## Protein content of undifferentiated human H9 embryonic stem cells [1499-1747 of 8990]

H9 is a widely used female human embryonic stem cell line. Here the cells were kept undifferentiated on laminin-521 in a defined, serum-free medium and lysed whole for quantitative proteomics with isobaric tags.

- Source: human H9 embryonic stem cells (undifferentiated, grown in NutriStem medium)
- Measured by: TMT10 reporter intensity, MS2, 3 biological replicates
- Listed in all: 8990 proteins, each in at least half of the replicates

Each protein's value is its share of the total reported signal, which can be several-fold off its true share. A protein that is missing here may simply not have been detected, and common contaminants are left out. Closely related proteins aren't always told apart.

rank,gene,description,abundance (%)
1499,TUBGCP2,Gamma-tubulin complex component 2,0.018
1500,NAA10,N-alpha-acetyltransferase 10,0.018
1501,TXN,Thioredoxin,0.018
1502,PTPN1,Tyrosine-protein phosphatase non-receptor type 1,0.018
1503,PELP1,"Proline-, glutamic acid- and leucine-rich protein 1",0.018
1504,MAP3K7,Mitogen-activated protein kinase kinase kinase 7,0.018
1505,WDR12,Ribosome biogenesis protein WDR12,0.018
1506,IK,Protein Red,0.018
1507,CMAS,N-acylneuraminate cytidylyltransferase,0.018
1508,NIBAN2,Protein Niban 2,0.018
1509,ALDH1A1,Aldehyde dehydrogenase 1A1,0.018
1510,PTPN12,Tyrosine-protein phosphatase non-receptor type 12,0.018
1511,GAK,Cyclin-G-associated kinase,0.018
1512,EHD4,EH domain-containing protein 4,0.018
1513,DNAJC11,DnaJ homolog subfamily C member 11,0.018
1514,RPL31,Large ribosomal subunit protein eL31,0.018
1515,GLDC,"Glycine dehydrogenase (decarboxylating), mitochondrial",0.018
1516,DSTN,Destrin,0.018
1517,LMAN2,Vesicular integral-membrane protein VIP36,0.018
1518,ILKAP,Integrin-linked kinase-associated serine/threonine phosphatase 2C,0.018
1519,PITPNA,Phosphatidylinositol transfer protein alpha isoform,0.018
1520,CPSF7,Cleavage and polyadenylation specificity factor subunit 7,0.018
1521,CTBP1,C-terminal-binding protein 1,0.018
1522,PDLIM5,PDZ and LIM domain protein 5,0.018
1523,RAB10,Ras-related protein Rab-10,0.018
1524,SRSF7,Serine/arginine-rich splicing factor 7,0.018
1525,EPS15,Epidermal growth factor receptor substrate 15,0.018
1526,YTHDC2,3'-5' RNA helicase YTHDC2,0.018
1527,CHMP2B,Charged multivesicular body protein 2b,0.018
1528,FLOT2,Flotillin-2,0.018
1529,ETFA,"Electron transfer flavoprotein subunit alpha, mitochondrial",0.018
1530,PPL,Periplakin,0.018
1531,ABCF3,ATP-binding cassette sub-family F member 3,0.018
1532,FTO,Alpha-ketoglutarate-dependent dioxygenase FTO,0.018
1533,ENO2,Gamma-enolase,0.018
1534,ARHGAP1,Rho GTPase-activating protein 1,0.018
1535,MAP7D1,MAP7 domain-containing protein 1,0.018
1536,VAV2,Guanine nucleotide exchange factor VAV2,0.018
1537,NPLOC4,Nuclear protein localization protein 4 homolog,0.018
1538,MCCC2,"Methylcrotonoyl-CoA carboxylase beta chain, mitochondrial",0.018
1539,MORC2,ATPase MORC2,0.018
1540,KYAT3,Kynurenine--oxoglutarate transaminase 3,0.018
1541,WDR5,WD repeat-containing protein 5,0.018
1542,DNAJC2,DnaJ homolog subfamily C member 2,0.018
1543,PRDX5,"Peroxiredoxin-5, mitochondrial",0.018
1544,THOC3,THO complex subunit 3,0.018
1545,DIS3L2,DIS3-like exonuclease 2,0.018
1546,DNAJB6,DnaJ homolog subfamily B member 6,0.018
1547,QKI,KH domain-containing RNA-binding protein QKI,0.018
1548,IPO11,Importin-11,0.018
1549,APP,Amyloid-beta precursor protein,0.018
1550,AQR,RNA helicase aquarius,0.018
1551,TTK,Dual specificity protein kinase TTK,0.018
1552,NUP85,Nuclear pore complex protein Nup85,0.018
1553,YTHDF3,YTH domain-containing family protein 3,0.018
1554,HSPA14,Heat shock 70 kDa protein 14,0.018
1555,GDI1,Rab GDP dissociation inhibitor alpha,0.018
1556,GTPBP1,GTP-binding protein 1,0.018
1557,ATP6V1B2,"V-type proton ATPase subunit B, brain isoform",0.018
1558,EIF4H,Eukaryotic translation initiation factor 4H,0.018
1559,RBM12,RNA-binding protein 12,0.018
1560,ORC2,Origin recognition complex subunit 2,0.018
1561,YY1,Transcriptional repressor protein YY1,0.017
1562,PWP2,Periodic tryptophan protein 2 homolog,0.017
1563,MAPK1,Mitogen-activated protein kinase 1,0.017
1564,KNOP1,Lysine-rich nucleolar protein 1,0.017
1565,CCDC124,Coiled-coil domain-containing protein 124,0.017
1566,PPP2R5D,Serine/threonine-protein phosphatase 2A 56 kDa regulatory subunit delta isoform,0.017
1567,UBXN7,UBX domain-containing protein 7,0.017
1568,EXOC7,Exocyst complex component 7,0.017
1569,RB1,Retinoblastoma-associated protein,0.017
1570,ANP32A,Acidic leucine-rich nuclear phosphoprotein 32 family member A,0.017
1571,RPS23,Small ribosomal subunit protein uS12,0.017
1572,ASMTL,Probable bifunctional dTTP/UTP pyrophosphatase/methyltransferase protein,0.017
1573,PPFIBP1,Liprin-beta-1,0.017
1574,PDPR,"Pyruvate dehydrogenase phosphatase regulatory subunit, mitochondrial",0.017
1575,SKIC2,Superkiller complex protein 2,0.017
1576,PSMB1,Proteasome subunit beta type-1,0.017
1577,DIP2B,Disco-interacting protein 2 homolog B,0.017
1578,XPO4,Exportin-4,0.017
1579,PSMB7,Proteasome subunit beta type-7,0.017
1580,NOVA2,RNA-binding protein Nova-2,0.017
1581,PITPNB,Phosphatidylinositol transfer protein beta isoform,0.017
1582,NFXL1,NF-X1-type zinc finger protein NFXL1,0.017
1583,SACM1L,Phosphatidylinositol-3-phosphatase SAC1,0.017
1584,KIF20B,Kinesin-like protein KIF20B,0.017
1585,AMPD2,AMP deaminase 2,0.017
1586,POLR3B,DNA-directed RNA polymerase III subunit RPC2,0.017
1587,CERT1,Ceramide transfer protein,0.017
1588,TP53I3,Quinone oxidoreductase PIG3,0.017
1589,ISYNA1,Inositol-3-phosphate synthase 1,0.017
1590,DRG1,Developmentally-regulated GTP-binding protein 1,0.017
1591,PPIL4,Peptidyl-prolyl cis-trans isomerase-like 4,0.017
1592,SEPHS1,"Selenide, water dikinase 1",0.017
1593,ITPR3,"Inositol 1,4,5-trisphosphate-gated calcium channel ITPR3",0.017
1594,PSME1,Proteasome activator complex subunit 1,0.017
1595,GRPEL1,"GrpE protein homolog 1, mitochondrial",0.017
1596,SLC16A1,Monocarboxylate transporter 1,0.017
1597,NNT,"NAD(P) transhydrogenase, mitochondrial",0.017
1598,OSBPL8,Oxysterol-binding protein-related protein 8,0.017
1599,CORO1B,Coronin-1B,0.017
1600,STAT3,Signal transducer and activator of transcription 3,0.017
1601,STAU2,Double-stranded RNA-binding protein Staufen homolog 2,0.017
1602,SPTLC2,Serine palmitoyltransferase 2,0.017
1603,SRSF9,Serine/arginine-rich splicing factor 9,0.017
1604,IWS1,Protein IWS1 homolog,0.017
1605,CBR1,Carbonyl reductase [NADPH] 1,0.017
1606,MBD3,Methyl-CpG-binding domain protein 3,0.017
1607,ANKLE2,Ankyrin repeat and LEM domain-containing protein 2,0.017
1608,NBAS,NBAS subunit of NRZ tethering complex,0.017
1609,PGM3,Phosphoacetylglucosamine mutase,0.017
1610,ALDH3A2,Aldehyde dehydrogenase family 3 member A2,0.017
1611,CASP3,Caspase-3,0.017
1612,CXADR,Coxsackievirus and adenovirus receptor,0.017
1613,HEXB,Beta-hexosaminidase subunit beta,0.017
1614,PPP6C,Serine/threonine-protein phosphatase 6 catalytic subunit,0.017
1615,DICER1,Endoribonuclease Dicer,0.017
1616,HERC4,Probable E3 ubiquitin-protein ligase HERC4,0.017
1617,BANF1,Barrier-to-autointegration factor,0.017
1618,RBM4,RNA-binding protein 4,0.017
1619,XRCC4,DNA repair protein XRCC4,0.017
1620,PPFIA1,PTPRF interacting protein alpha 1,0.017
1621,RFC4,Replication factor C subunit 4,0.017
1622,PPWD1,Peptidylprolyl isomerase domain and WD repeat-containing protein 1,0.017
1623,TOR1AIP1,Torsin-1A-interacting protein 1,0.017
1624,PC,"Pyruvate carboxylase, mitochondrial",0.017
1625,FADS1,Acyl-CoA (8-3)-desaturase,0.017
1626,POLE,DNA polymerase epsilon catalytic subunit A,0.017
1627,RNH1,Ribonuclease inhibitor,0.017
1628,NUDCD1,NudC domain-containing protein 1,0.017
1629,NUDT5,ADP-sugar pyrophosphatase,0.017
1630,NEK9,Serine/threonine-protein kinase Nek9,0.017
1631,ARFGAP2,ADP-ribosylation factor GTPase-activating protein 2,0.017
1632,PLCH1,"1-phosphatidylinositol 4,5-bisphosphate phosphodiesterase eta-1",0.017
1633,UBE2S,Ubiquitin-conjugating enzyme E2 S,0.017
1634,RCN2,Reticulocalbin-2,0.017
1635,SEC23B,Protein transport protein Sec23B,0.017
1636,SCFD1,Sec1 family domain-containing protein 1,0.017
1637,PLXNA1,Plexin-A1,0.017
1638,FLT1,Vascular endothelial growth factor receptor 1,0.017
1639,DPPA4,Developmental pluripotency-associated protein 4,0.017
1640,PTPN2,Tyrosine-protein phosphatase non-receptor type 2,0.017
1641,USP39,Ubiquitin carboxyl-terminal hydrolase 39,0.017
1642,SF1,Splicing factor 1,0.017
1643,EIF3K,Eukaryotic translation initiation factor 3 subunit K,0.017
1644,MRPL3,Large ribosomal subunit protein uL3m,0.017
1645,POU5F1,"POU domain, class 5, transcription factor 1",0.017
1646,TEX10,Testis-expressed protein 10,0.017
1647,CBX3,Chromobox protein homolog 3,0.017
1648,GTF2F1,General transcription factor IIF subunit 1,0.017
1649,PRPSAP2,Phosphoribosyl pyrophosphate synthase-associated protein 2,0.017
1650,POLR3E,DNA-directed RNA polymerase III subunit RPC5,0.017
1651,ATXN2,Ataxin 2,0.017
1652,FREM2,FRAS1-related extracellular matrix protein 2,0.017
1653,RPL38,Large ribosomal subunit protein eL38,0.017
1654,CHEK1,Serine/threonine-protein kinase Chk1,0.016
1655,MVP,Major vault protein,0.016
1656,STAM,Signal transducing adapter molecule 1,0.016
1657,HSPE1,"10 kDa heat shock protein, mitochondrial",0.016
1658,CMTR1,Cap-specific mRNA (nucleoside-2'-O-)-methyltransferase 1,0.016
1659,HP1BP3,Heterochromatin protein 1-binding protein 3,0.016
1660,RPL22,Large ribosomal subunit protein eL22,0.016
1661,ANPEP,Aminopeptidase N,0.016
1662,SYAP1,Synapse-associated protein 1,0.016
1663,DHX57,Putative ATP-dependent RNA helicase DHX57,0.016
1664,NAA25,"N-alpha-acetyltransferase 25, NatB auxiliary subunit",0.016
1665,MAP7D3,MAP7 domain-containing protein 3,0.016
1666,ARHGDIA,Rho GDP-dissociation inhibitor 1,0.016
1667,ILK,Scaffold protein ILK,0.016
1668,SEC13,Protein SEC13 homolog,0.016
1669,ATP2C1,Calcium-transporting ATPase type 2C member 1,0.016
1670,ZNF207,BUB3-interacting and GLEBS motif-containing protein ZNF207,0.016
1671,ME1,NADP-dependent malic enzyme,0.016
1672,EHMT2,Histone-lysine N-methyltransferase EHMT2,0.016
1673,UBE2N/UBE2NL,Ubiquitin-conjugating enzyme E2 N,0.016
1674,VBP1,Prefoldin subunit 3,0.016
1675,GTF2F2,General transcription factor IIF subunit 2,0.016
1676,BRD3,Bromodomain-containing protein 3,0.016
1677,GCA,Grancalcin,0.016
1678,PLOD3,Multifunctional procollagen lysine hydroxylase and glycosyltransferase LH3,0.016
1679,SPART,Spartin,0.016
1680,SCRN1,Secernin-1,0.016
1681,LYPLA2,Acyl-protein thioesterase 2,0.016
1682,HMGB3,High mobility group protein B3,0.016
1683,TFIP11,Tuftelin-interacting protein 11,0.016
1684,SYNRG,Synergin gamma,0.016
1685,SUCLG2,"Succinate--CoA ligase [GDP-forming] subunit beta, mitochondrial",0.016
1686,STXBP2,Syntaxin-binding protein 2,0.016
1687,SRPRB,Signal recognition particle receptor subunit beta,0.016
1688,SMARCD2,SWI/SNF-related matrix-associated actin-dependent regulator of chromatin subfamily D member 2,0.016
1689,CYRIB,CYFIP-related Rac1 interactor B,0.016
1690,ARHGEF10,Rho guanine nucleotide exchange factor 10,0.016
1691,TBCE,Tubulin-specific chaperone E,0.016
1692,RDH11,Retinol dehydrogenase 11,0.016
1693,CSRP2,Cysteine and glycine-rich protein 2,0.016
1694,ERH,Enhancer of rudimentary homolog,0.016
1695,DLST,"Dihydrolipoyllysine-residue succinyltransferase component of 2-oxoglutarate dehydrogenase complex, mitochondrial",0.016
1696,COL18A1,Collagen alpha-1(XVIII) chain,0.016
1697,UBE2K,Ubiquitin-conjugating enzyme E2 K,0.016
1698,ARGLU1,Arginine and glutamate-rich protein 1,0.016
1699,RAVER1,Ribonucleoprotein PTB-binding 1,0.016
1700,COPS5,COP9 signalosome complex subunit 5,0.016
1701,AHCYL2,Adenosylhomocysteinase 3,0.016
1702,TAX1BP1,Tax1-binding protein 1,0.016
1703,CYP2S1,Cytochrome P450 2S1,0.016
1704,DOCK1,Dedicator of cytokinesis 1,0.016
1705,SFRP1,Secreted frizzled-related protein 1,0.016
1706,IST1,IST1 homolog,0.016
1707,CTR9,RNA polymerase-associated protein CTR9 homolog,0.016
1708,STXBP3,Syntaxin-binding protein 3,0.016
1709,LRRFIP1,Leucine-rich repeat flightless-interacting protein 1,0.016
1710,CDC16,Cell division cycle protein 16 homolog,0.016
1711,INTS1,Integrator complex subunit 1,0.016
1712,THUMPD3,tRNA (guanine(6)-N(2))-methyltransferase THUMP3,0.016
1713,BRIX1,Ribosome biogenesis protein BRX1 homolog,0.016
1714,TBC1D13,TBC1 domain family member 13,0.016
1715,ZMYM3,Zinc finger MYM-type protein 3,0.016
1716,CAMSAP1,Calmodulin-regulated spectrin-associated protein 1,0.016
1717,NCOR1,Nuclear receptor corepressor 1,0.016
1718,COLGALT1,Procollagen galactosyltransferase 1,0.016
1719,NACC1,Nucleus accumbens-associated protein 1,0.016
1720,RBM12B,RNA-binding protein 12B,0.016
1721,SURF6,Surfeit locus protein 6,0.016
1722,SPINT1,Kunitz-type protease inhibitor 1,0.016
1723,BLM,RecQ-like DNA helicase BLM,0.016
1724,FNBP1L,Formin-binding protein 1-like,0.016
1725,WDR11,WD repeat-containing protein 11,0.016
1726,NOL10,Nucleolar protein 10,0.016
1727,UBR2,E3 ubiquitin-protein ligase UBR2,0.016
1728,LMAN1,Protein ERGIC-53,0.016
1729,DIMT1,Dimethyladenosine transferase,0.016
1730,RBPJ,Recombining binding protein suppressor of hairless,0.016
1731,NDUFV1,"NADH dehydrogenase [ubiquinone] flavoprotein 1, mitochondrial",0.016
1732,LRP2,Low-density lipoprotein receptor-related protein 2,0.016
1733,YKT6,Synaptobrevin homolog YKT6,0.016
1734,ACOT1,Acyl-coenzyme A thioesterase 1,0.016
1735,CSK,Tyrosine-protein kinase CSK,0.016
1736,WDR18,WD repeat-containing protein 18,0.016
1737,RAE1,mRNA export factor RAE1,0.016
1738,PPP2CA,Serine/threonine-protein phosphatase 2A catalytic subunit alpha isoform,0.016
1739,MIPEP,Mitochondrial intermediate peptidase,0.016
1740,GRB2,Growth factor receptor-bound protein 2,0.016
1741,FAR1,Fatty acyl-CoA reductase 1,0.016
1742,A0A1W2PRB8,Cofactor required for Sp1 transcriptional activation subunit 6,0.016
1743,SMARCC2,SWI/SNF related BAF chromatin remodeling complex subunit C2,0.016
1744,ME2,"NAD-dependent malic enzyme, mitochondrial",0.016
1745,SRSF11,Serine/arginine-rich splicing factor 11,0.016
1746,FARP1,"FERM, ARHGEF and pleckstrin domain-containing protein 1",0.016
1747,DDX56,Probable ATP-dependent RNA helicase DDX56,0.016